# Homo sapiens PBRM1, Protein polybromo-1 [Q86U86] (entries 1 to 248 of 745)

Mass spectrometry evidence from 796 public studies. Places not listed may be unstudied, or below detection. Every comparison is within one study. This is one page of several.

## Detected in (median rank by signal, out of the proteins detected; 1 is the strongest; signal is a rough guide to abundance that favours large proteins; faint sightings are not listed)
- iPSC-derived neuronal cells | #260 of 7600 (1 study)
- NCI-H929 cells | #320 of 8500 (1 study)
- iPSC-derived neural cells | #380 of 8300 (1 study)
- TEX cells | #360 of 6800 (1 study)
- D283 Med cells | #450 of 9600 (1 study)
- JJN-3 cells | #430 of 8400 (1 study)
- OCI-Ly1 cells | #420 of 7900 (1 study)
- embryoid bodies | #400 of 7200 (1 study)
- NALM-6 cells | #460 of 8100 (1 study)
- KBM-7 cells | #510 of 7500 (1 study)
- LNCaP AI cells | #480 of 6700 (1 study)
- K029A cells | #500 of 6600 (1 study)
- RC-K8 cells | #570 of 7800 (1 study)
- MEL202 R625G-DEG cells | #570 of 7900 (1 study)
- stem cell-derived cerebral organoids | #520 of 5600 (1 study)
- fibroblasts (Homo sapiens with Human betaherpesvirus 5) | #630 of 6900 (1 study)
- T-ALL cells | #530 of 4800 (2 studies, 520 to 540)
- iPSC-derived dopaminergic neurons | #740 of 8800 (1 study)
- MDA-MB-231-LM2 cells | #590 of 5600 (1 study)
- N/TERT-1 keratinocytes | #690 of 6900 (1 study)
- BT-20 cells | #760 of 8100 (1 study)
- cultured cancer cells | #800 of 8300 (1 study)
- urothelial cells | #760 of 7500 (1 study)
- urothelial cells (Homo sapiens with BK polyomavirus) | #760 of 7500 (1 study)
- embryonic stem cells | #750 of 7100 (6 studies, 440 to 2900)
- MOLT-4 cells | #660 of 5600 (2 studies, 310 to 1000)
- KMS-34 cells | #610 of 4700 (1 study)
- giant cell tumor of bone cells | #750 of 7000 (1 study)
- CHP-212 cells | #400 of 1900 (1 study)
- MAST109 cells | #850 of 8700 (1 study)
- fibroblasts (Homo sapiens with Murine respirovirus) | #780 of 7300 (1 study)
- LM2 cells | #830 of 7400 (1 study)
- Mast97 cells | #920 of 8700 (1 study)
- Hep3B2.1-7 cells | #820 of 6600 (1 study)
- HFFF-TERT fibroblasts (Homo sapiens with Human betaherpesvirus 5) | #860 of 7000 (2 studies, 450 to 1300)
- 1321N1 cells | #1100 of 11000 (1 study)
- acute myeloid leukemia cells | #690 of 4300 (1 study)
- renal proximal tubular epithelial cells | #920 of 7500 (1 study)
- renal proximal tubular epithelial cells (Homo sapiens with BK polyomavirus) | #920 of 7500 (1 study)
- Huh7 cells (Homo sapiens with MERS coronavirus) | #880 of 6900 (1 study)
- KCNR cells | #1000 of 8700 (1 study)
- iPSC-derived retinal pigment epithelium | #960 of 7600 (1 study)
- osteosarcoma cells | #950 of 7100 (1 study)
- iPSC-derived cardiac cells | #940 of 6800 (1 study)
- prostate cancer cells | #1100 of 9600 (1 study)
- U1 cells (Homo sapiens with Human immunodeficiency virus 1) | #930 of 6400 (1 study)
- ovarian clear cell carcinoma cells | #930 of 6100 (1 study)
- SEM cells | #1100 of 8100 (1 study)
- HLE-B3 cells | #830 of 4600 (1 study)
- HFFF2 cells (Homo sapiens with Human betaherpesvirus 5) | #1000 of 6800 (1 study)
- TIG-3 cells | #1000 of 6700 (1 study)
- HBLAK cells | #630 of 2400 (1 study)
- LS180 cells | #1300 of 11000 (1 study)
- iPSC-derived cardioids | #880 of 4600 (1 study)
- Ewing sarcoma xenograft tumors (Homo sapiens with Mus musculus) | #970 of 5600 (1 study)
- Ishikawa cells | #980 of 5400 (2 studies, 940 to 1000)
- CD34+ hematopoietic stem/progenitor cells | #1100 of 7000 (1 study)
- SNU-423 cells | #1100 of 6600 (1 study)
- fibroblasts | #1200 of 7300 (3 studies, 830 to 2100)
- colorectal cancer organoids | #1100 of 6200 (3 studies, 680 to 3700)
- medulloblastoma tumor | #1200 of 8300 (1 study)
- RPMI-8226 cells | #1100 of 6200 (2 studies, 780 to 1400)
- 293T cells (Homo sapiens with Severe acute respiratory syndrome coronavirus 2) | #1200 of 7600 (1 study)
- HT-1080 cells | #1300 of 8500 (2 studies, 1100 to 1500)
- bone marrow mesenchymal stem cells | #1200 of 7100 (1 study)
- Huh7 cells (Homo sapiens with Severe acute respiratory syndrome coronavirus 2) | #1300 of 7600 (1 study)
- HL-60 cells | #1100 of 5800 (2 studies, 650 to 1600)
- fibroblasts (Homo sapiens with human cytomegalovirus) | #1200 of 6600 (1 study)
- RH36 cells | #970 of 4300 (1 study)
- cancer cell lines | #1300 of 6900 (2 studies, 830 to 1700)
- Huh7 cells (Homo sapiens with SARS coronavirus) | #1200 of 6500 (1 study)
- hESC-derived organoids | #1300 of 7200 (1 study)
- 143B cells | #1000 of 4500 (1 study)
- testis | #1200 of 5700 (1 study)
- RS4;11 cells | #1200 of 5800 (1 study)
- peripheral blood mononuclear cells | #1200 of 6100 (4 studies, 970 to 3900)
- medulloblastoma | #1400 of 7700 (2 studies, 1200 to 1500)
- NB1 cells | #1400 of 8300 (2 studies, 440 to 2400)
- cervical squamous cell carcinoma cells | #1300 of 6300 (1 study)
- TT cells | #1400 of 8100 (1 study)
- peripheral blood AML blasts | #1200 of 5500 (1 study)
- blood serum | #600 of 1300 (1 study)
- NCI-H660 cells | #1600 of 9500 (1 study)
- WaGa cells (Homo sapiens with Merkel cell polyomavirus) | #1100 of 4200 (1 study)
- COR-L24 cells | #1500 of 8500 (1 study)
- lentoid bodies | #1600 of 8700 (1 study)
- mesangial cells | #1400 of 6800 (1 study)
- SCC13 cells | #1100 of 4400 (1 study)
- CD4+CCR6+ T cells | #1200 of 5000 (1 study)
- osteoblasts | #1400 of 7100 (1 study)
- KM12L4a cells | #1300 of 5600 (1 study)
- GP2d cells | #1400 of 6200 (1 study)
- SH-SY5Y cells | #1500 of 7500 (12 studies, middle half 730 to 2200)
- SK-BR-3 cells | #1300 of 5600 (1 study)
- B-ALL cells | #750 of 1800 (1 study)
- glioma stem cells | #1500 of 7000 (3 studies, 1400 to 2800)
- Merkel cell carcinoma xenograft tumor (Homo sapiens with Mus musculus) | #1800 of 11000 (1 study)
- KYSE-270 cells | #1600 of 8300 (1 study)
- DAOY cells | #1500 of 7000 (1 study)
- HSMM-C3 cells | #1200 of 4100 (1 study)
- neural progenitor cells | #1500 of 7300 (3 studies, 1400 to 1700)
- HEL92.1.7 cells | #1400 of 5800 (1 study)
- iPSC-derived midbrain progenitor cells | #1500 of 6700 (1 study)
- retinal pigment epithelium | #1500 of 7100 (1 study)
- JeKo-1 cells | #1400 of 5500 (1 study)
- MCF7 and T47D cells | #1600 of 7400 (1 study)
- double-positive cells | #1400 of 5800 (1 study)
- Flp-In T-REx 293 cells | #1700 of 8300 (1 study)
- C-28/I2 cells | #1100 of 3800 (1 study)
- HaCaT cells (Homo sapiens with Human alphaherpesvirus 1) | #1400 of 5800 (1 study)
- H4 cells | #1300 of 5100 (1 study)
- induced pluripotent stem cells | #1600 of 7300 (17 studies, middle half 1000 to 1900)
- OMM2.3 cells | #1100 of 3300 (1 study)
- cultured breast cell line | #1600 of 6900 (1 study)
- SW1990 cells | #1600 of 7000 (1 study)
- peripheral blood leukemia cells | #1400 of 5600 (3 studies, 1300 to 1500)
- induced neurons | #1700 of 7600 (3 studies, 430 to 2100)
- neurons | #1400 of 5800 (1 study)
- KARPAS-45 cells | #1100 of 3400 (1 study)
- P12-ICHIKAWA cells | #1100 of 3300 (1 study)
- ES-2 cells | #1300 of 4800 (1 study)
- EOL-1 cells | #1500 of 5900 (1 study)
- Hs 578T cells | #1500 of 5600 (2 studies, 1300 to 1600)
- naive T cells | #1400 of 5400 (1 study)
- PL-21 cells | #1500 of 5700 (1 study)
- skin tumor | #1600 of 6500 (1 study)
- OCI-AML3 cells | #1400 of 5200 (2 studies, 1200 to 1600)
- HSB-2 cells | #1100 of 3300 (1 study)
- IGROV1 cells | #1400 of 5200 (1 study)
- HFFF2 cells | #1600 of 6700 (1 study)
- SK-N-BE(2) cells (Homo sapiens with Human alphaherpesvirus 3) | #1500 of 5600 (1 study)
- MKL-1 cells (Homo sapiens with Merkel cell polyomavirus) | #1200 of 3900 (1 study)
- NLF cells | #1200 of 3600 (1 study)
- colon cancer cells | #1600 of 6100 (1 study)
- Caco-2 cells (Homo sapiens with Severe acute respiratory syndrome coronavirus 2) | #1500 of 5200 (3 studies, 1500 to 1700)
- ML-2 cells | #1500 of 5800 (1 study)
- foreskin fibroblasts | #1700 of 7200 (1 study)
- iPSC-derived cardiomyocytes | #1600 of 6400 (4 studies, 1000 to 2900)
- U937 cells | #1500 of 5800 (5 studies, 400 to 2300)
- iPSC-derived podocytes | #1200 of 3400 (1 study)
- IMR-32 cells | #1200 of 3200 (1 study)
- RKO cells | #1700 of 7000 (5 studies, 1200 to 2500)
- PEER cells | #1200 of 3400 (1 study)
- CD4+ T cells | #1800 of 7700 (2 studies, 1400 to 2300)
- Burkitt lymphoma tumor | #1500 of 4900 (1 study)
- PLB-985 cells | #1600 of 5900 (1 study)
- CHME3 cells | #1300 of 3800 (1 study)
- Calu-3 cells (Homo sapiens with Severe acute respiratory syndrome coronavirus 2) | #1800 of 7400 (3 studies, 1800 to 3700)
- T24 cells | #1600 of 5700 (3 studies, 1400 to 3000)
- CCRF-CEM cells | #1300 of 3600 (1 study)
- SET-2 cells | #1600 of 5900 (1 study)
- NBL-S cells | #1300 of 3900 (1 study)
- Jurkat cells | #1700 of 6200 (15 studies, middle half 1200 to 2300)
- MDA-MB-468 cells | #1700 of 6200 (4 studies, 670 to 1900)
- OCI-AML5 cells | #1600 of 5900 (1 study)
- ME-1 cells | #1600 of 5800 (1 study)
- OV231 cells | #1800 of 7200 (1 study)
- LNCaP cells | #1700 of 6000 (7 studies, 510 to 2600)
- SU.86.86 cells | #1900 of 7900 (1 study)
- 293T cells | #1600 of 5400 (2 studies, 1200 to 2000)
- CD8+ CAR-T cells | #1700 of 6400 (1 study)
- MM.1S cells | #1600 of 5600 (8 studies, middle half 1200 to 2200)
- LS1034 cells | #1900 of 7900 (1 study)
- THP-1 cells | #1700 of 5900 (12 studies, middle half 1200 to 2400)
- HPAC cells | #1700 of 6100 (1 study)
- SK-MEL-239 cells | #1500 of 4700 (1 study)
- PeTa cells | #1300 of 3700 (1 study)
- ARPE-19 cells | #1800 of 6600 (2 studies, 690 to 2900)
- LOUCY cells | #1300 of 3600 (1 study)
- KG-1 cells | #1700 of 6000 (1 study)
- neural stem cells | #2000 of 8400 (2 studies, 2000 to 2100)
- iPS cells | #1400 of 3800 (4 studies, 930 to 3000)
- ALL-SIL cells | #1300 of 3300 (1 study)
- bone marrow plasma cells | #1600 of 4900 (2 studies, 1100 to 2000)
- CD34+ bone marrow cells | #1400 of 4100 (1 study)
- HT-29 cells | #2100 of 8300 (4 studies, 870 to 3000)
- pluripotent stem cell-derived neurons | #1400 of 4100 (1 study)
- U2OS cells | #1900 of 6700 (12 studies, middle half 810 to 2600)
- OCI-AML2 cells | #1700 of 5200 (2 studies, 1500 to 1800)
- trophectoderm-like cells | #2100 of 8600 (1 study)
- mesenchymal stem cells | #1900 of 6900 (2 studies, 1700 to 2100)
- VCaP cells | #1800 of 6300 (2 studies, 1400 to 2200)
- MM6 cells | #1800 of 5900 (1 study)
- iPSC-derived astrocytes (Homo sapiens with JC polyomavirus) | #2000 of 7600 (1 study)
- T2 cells | #1600 of 4700 (1 study)
- THP-1 cells (Homo sapiens with Semliki Forest virus) | #1600 of 4900 (1 study)
- PNT1A cells | #1700 of 5300 (1 study)
- midbrain organoids | #1900 of 6300 (1 study)
- SUM159PT cells | #1800 of 5600 (5 studies, 560 to 3800)
- pelvis bone marrow | #1700 of 5500 (1 study)
- HPB-ALL cells | #1300 of 3200 (1 study)
- MOLM-13 cells | #2100 of 7600 (2 studies, 1600 to 2500)
- RD cells | #2100 of 7700 (2 studies, 1200 to 2900)
- SIG-M5 cells | #1800 of 5800 (1 study)
- OVSAHO cells | #1700 of 5000 (1 study)
- MOLT-16 cells | #1400 of 3400 (1 study)
- KG-1a cells | #1900 of 6000 (1 study)
- iPSC-derived microglia | #2000 of 6700 (2 studies, 1300 to 2600)
- Mono-Mac-6 cells | #1900 of 6000 (1 study)
- pancreatic duct-like organoids | #1700 of 5200 (2 studies, 1600 to 1800)
- gastric cancer cell lines | #2100 of 7500 (1 study)
- LGG275 astrocytoma cells | #1800 of 5300 (1 study)
- MV4-11 cells | #2000 of 6700 (5 studies, 1200 to 2700)
- SK-MEL-28 cells | #2000 of 7000 (2 studies)
- ventricular zone | #1200 of 2600 (1 study)
- VL-17A cells | #1900 of 6100 (1 study)
- KM12 cells | #1800 of 5500 (2 studies, 1700 to 1900)
- hTERT RPE-1 cells | #2200 of 7800 (2 studies, 1200 to 3200)
- iPSC-derived neurons | #2100 of 6900 (5 studies, 1600 to 3300)
- tumor | #2000 of 6200 (1 study)
- NB4 cells | #1700 of 4900 (2 studies, 1400 to 2100)
- memory T cells | #1800 of 5500 (1 study)
- OPM-2 cells | #2200 of 8100 (1 study)
- NIH:OVCAR-3 cells | #1800 of 4900 (1 study)
- HFFF-TERT fibroblasts (Homo sapiens with human cytomegalovirus) | #1900 of 5800 (1 study)
- HaCaT cells | #2300 of 8400 (3 studies, 1400 to 3400)
- colon submucosa/wall | #1400 of 3000 (1 study)
- craniopharyngioma | #1500 of 3600 (1 study)
- cerebral organoids | #1900 of 5700 (8 studies, middle half 1200 to 2200)
- BT-474 cells | #1900 of 5800 (4 studies, 500 to 2700)
- telencephalic organoids | #2000 of 5900 (1 study)
- A-498 cells | #2200 of 7400 (1 study)
- T47D cells | #1900 of 5700 (4 studies, 710 to 2900)
- SW620 cells | #2100 of 6700 (4 studies, 950 to 2400)
- kidney tubular epithelial cells | #2500 of 9200 (1 study)
- HEK293 cells | #2100 of 6900 (35 studies, middle half 1400 to 2600)
- prostate tumor orthograft (Homo sapiens with Mus musculus) | #1400 of 3000 (1 study)
- A375 cells | #2000 of 6000 (12 studies, middle half 1800 to 2500)
- cancer-associated fibroblasts | #2100 of 6700 (2 studies, 1700 to 2600)
- SK-N-SH cells (Homo sapiens with Severe acute respiratory syndrome coronavirus 2) | #1800 of 4600 (1 study)
- MCF-7 cells | #2100 of 6400 (21 studies, middle half 1500 to 2700)
- A2780 cells | #2200 of 7300 (3 studies, 1400 to 3100)
- THP-1 macrophages (Homo sapiens with Vaccinia virus) | #2200 of 7200 (1 study)
- LUHMES cells | #1800 of 4700 (2 studies, 1600 to 2000)
- DLD-1 cells | #2300 of 7800 (4 studies, 1700 to 3200)
- breast | #2000 of 5900 (1 study)
- NT2-D1 cells | #1800 of 4800 (1 study)
- HCCLM3 cells | #2000 of 5800 (1 study)
- SD-1 cells | #2000 of 5700 (1 study)
- peripheral blood leukocytes | #1700 of 4100 (1 study)
- HEK293T cells (Homo sapiens with Severe acute respiratory syndrome coronavirus 2) | #1900 of 5200 (1 study)
- A549-ACE2 cells | #2000 of 5700 (2 studies, 1800 to 2200)
- EBC-1 cells | #1900 of 5000 (2 studies, 300 to 3500)
- A549 cells (Homo sapiens with Severe acute respiratory syndrome coronavirus 2) | #2000 of 5500 (2 studies, 360 to 3600)
- Caco-2 cells | #2100 of 6000 (4 studies, 1200 to 2900)
- valve interstitial cells | #2300 of 7600 (1 study)
- LN-229 cells | #1400 of 2900 (1 study)
- SW480 cells | #2300 of 6900 (7 studies, 1100 to 3500)